## Oryza sativa CYP74A2, Allene oxide synthase 2

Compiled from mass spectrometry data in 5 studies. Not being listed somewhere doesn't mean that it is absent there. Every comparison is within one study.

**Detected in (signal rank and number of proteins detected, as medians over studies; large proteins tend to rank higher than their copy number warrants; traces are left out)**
- seedling; rank 680 of 4200 (1 study)
- leaf (Oryza sativa with Magnaporthe oryzae); rank 520 of 2300 (1 study)
- leaf; rank 2900 of 7500 (3 studies, 1700 to 3200)
- shoot; rank 2200 of 4300 (1 study)
- shoot (Oryza sativa with Rhizoctonia solani); rank 2400 of 4300 (1 study)

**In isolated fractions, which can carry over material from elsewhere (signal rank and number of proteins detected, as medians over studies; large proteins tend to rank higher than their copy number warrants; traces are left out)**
- shoot, extracellular vesicles (Oryza sativa with Rhizoctonia solani); rank 570 of 3300 (1 study)
- shoot, extracellular vesicles; rank 810 of 3900 (1 study)